## Amoxicillin

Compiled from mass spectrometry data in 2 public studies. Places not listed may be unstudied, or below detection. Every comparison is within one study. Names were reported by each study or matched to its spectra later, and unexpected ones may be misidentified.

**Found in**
  clear cell renal cell carcinoma (Homo sapiens); 1 study
  kidney (Homo sapiens); 1 study

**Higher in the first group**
  amoxicillin vs vehicle [luminal contents of the cecum of C57BL/6 mice]: 180× (n=6)
  amoxicillin vs vehicle [luminal contents of the colon of C57BL/6 mice]: 130× (n=5)
  amoxicillin vs vehicle [luminal contents of the distal small intestine of C57BL/6 mice]: 120× (n=6)
  amoxicillin vs vehicle [luminal contents of the mid small intestine of C57BL/6 mice]: 37× (n=6)
  amoxicillin vs vehicle [luminal contents of the proximal small intestine of C57BL/6 mice]: 9.2× (n=6)
  amoxicillin vs vehicle [luminal contents of the stomach of C57BL/6 mice]: 16× (n=6)